Ate1 Arginyl-tRNA--protein transferase 1, Drosophila melanogaster [O96539]

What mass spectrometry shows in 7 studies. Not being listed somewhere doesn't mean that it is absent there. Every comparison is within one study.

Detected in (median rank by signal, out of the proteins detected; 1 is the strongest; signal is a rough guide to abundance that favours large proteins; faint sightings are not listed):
- testis	#2900 of 5700 (1 study)
- larva	#3000 of 5100 (2 studies, 2600 to 3400)
- head	#3500 of 5800 (2 studies)
- prepupa	#4200 of 6900 (1 study)

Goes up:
- POLγ exonuclease-deficient mtDNA mutator vs tamas wild-type control, in fat body of third instar Drosophila melanogaster larvae: 1.9× (n=4)
- Lsp2 knockdown vs control, in Drosophila melanogaster prepupae: 2× (n=6)

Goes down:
- additional heterozygous Xrp1 M2-73 mutation vs RpS3 heterozygous mutant alone, in wing imaginal discs of third-instar larvae of Drosophila melanogaster: 1.7× (n=3)

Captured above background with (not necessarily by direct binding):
- cytosolic V5-TurboID vs lacZ without TurboID, in NeutrAvidin pull-downs of biotinylated proteins from fat body of Drosophila melanogaster larvae 6 h after wing imaginal disc ablation: quantified only in cytosolic V5-TurboID (n=3)